== Once-daily prednisone versus vehicle: quadriceps metabolites in male DBA/2J-mdx mice ==

Male mdx mice on the DBA/2J background, which lack dystrophin and model Duchenne muscular dystrophy, received daily injections of prednisone (1 mg/kg) for four weeks, or vehicle. Prednisone is a glucocorticoid used to slow muscle decline in Duchenne patients, but daily use has metabolic side effects. Quadriceps were collected 48 hours after the last injection for polar metabolite profiling.

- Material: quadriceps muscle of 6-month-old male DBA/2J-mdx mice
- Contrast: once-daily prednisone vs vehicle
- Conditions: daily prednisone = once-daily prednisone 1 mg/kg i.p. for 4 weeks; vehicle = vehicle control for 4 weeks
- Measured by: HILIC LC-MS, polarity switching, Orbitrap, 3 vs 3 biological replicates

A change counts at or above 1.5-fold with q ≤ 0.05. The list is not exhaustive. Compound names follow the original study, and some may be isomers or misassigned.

Of 143 compounds compared, 6 were higher and 3 lower in “daily prednisone” than in “vehicle”.

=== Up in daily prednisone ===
Isoleucine: 2.5x; ADP: 1.8x; Leucine: 1.6x; Histamine: 1.6x; Glutamic acid: 1.6x.

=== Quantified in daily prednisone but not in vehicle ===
Deoxyguanosine: 3/3 replicates.

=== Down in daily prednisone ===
Spermidine: 6.4x; Uracil: 2.4x; Citric acid: 2x.

The branched-chain amino acids isoleucine and leucine rise along with glutamate, which fits the known ability of glucocorticoids to promote muscle protein breakdown. Spermidine falls most strongly among the lower metabolites.